Title: LOC100809101 (Gln-synt_C domain-containing protein), Glycine max

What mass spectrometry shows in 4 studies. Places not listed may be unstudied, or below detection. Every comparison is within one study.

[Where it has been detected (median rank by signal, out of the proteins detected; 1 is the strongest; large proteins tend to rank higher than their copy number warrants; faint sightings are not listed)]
• seed: #1600 of 3500 (1 study)
• root: #2000 of 5500 (1 study)
• alternative protein food: #1900 of 4300 (1 study)
• leaf: #3400 of 7200 (1 study)